**Pseudomonas putida rfbC dTDP-4-dehydrorhamnose 3,5-epimerase**

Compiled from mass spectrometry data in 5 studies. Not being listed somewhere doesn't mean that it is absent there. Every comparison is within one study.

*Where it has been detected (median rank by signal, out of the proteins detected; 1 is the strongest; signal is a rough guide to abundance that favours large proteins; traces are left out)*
  cultured cells  #800 of 2600 (5 studies, 290 to 1200)

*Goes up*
  0.5 uM PQQ vs DMSO, start-phase culture [Pseudomonas putida KT2440 cells]: 1.9x (n=4)
  50 uM PQQ vs DMSO, start-phase culture [Pseudomonas putida KT2440 cells]: 5.8x (n=4)

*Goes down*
  CRISPRi PP_0751+PP_4191 vs control strain [Pseudomonas putida KT2440 CRISPRi strains engineered for isoprenol production]: 3.3x (n=3)
  CRISPRi PP_0751+PP_4192 vs control strain [Pseudomonas putida KT2440 CRISPRi strains engineered for isoprenol production]: 3.4x (n=3)
  CRISPRi PP_0813+PP_0814+PP_0815 vs control strain [Pseudomonas putida KT2440 CRISPRi strains engineered for isoprenol production]: 7x (n=3)
  acetate vs glucose as sole carbon source [rhamnolipid-producing Pseudomonas putida JAG1 (KT2440 derivative) cells grown in M9 mineral medium]: 1.8x (n=5)